## Caenorhabditis elegans W09C3.4 Probable DNA-directed RNA polymerase III subunit RPC6 [P91529]

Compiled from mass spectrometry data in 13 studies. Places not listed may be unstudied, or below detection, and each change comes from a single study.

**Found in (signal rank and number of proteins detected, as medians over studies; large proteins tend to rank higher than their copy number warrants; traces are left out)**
L4 larva [no. 2500 of 6000 (1 study)]
gonad [no. 1700 of 2500 (1 study)]
whole organism [no. 2500 of 5200 (2 studies, 2200 to 2800)]
whole body [no. 3100 of 5100 (4 studies, 2000 to 4300)]
whole animal [no. 3200 of 5500 (2 studies, 3000 to 3500)]
young adult [no. 3400 of 4900 (1 study)]

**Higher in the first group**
adult day 5 vs adult day 1 — single whole adult Caenorhabditis elegans worms — quantified only in Day 5 (n=11)
ncl-1 RNAi vs control RNAi at adult day 6 — whole adult Caenorhabditis elegans worms fed E. coli HT115 — 1.9x (n=5)
ncl-1 RNAi vs control RNAi at adult day 12 — whole adult Caenorhabditis elegans worms fed E. coli HT115 — 2.4x (n=5)

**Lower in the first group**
adult day 10 vs adult day 5 — single whole adult Caenorhabditis elegans worms — 1.6x (n=10)
adult day 12 vs adult day 2, both control RNAi — whole adult Caenorhabditis elegans worms fed E. coli HT115 — 1.8x (n=5)

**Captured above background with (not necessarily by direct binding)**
Sip1 pull-down vs pre-immune serum control, at 20 °C — antiserum co-immunoprecipitations from lysate of mixed-stage Caenorhabditis elegans worms — quantified only in Sip1 20 °C (n=3)

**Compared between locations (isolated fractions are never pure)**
gonad vs intestine, tissue pooled from five worms — Caenorhabditis elegans — quantified only in gonad, 5 worms (n=4)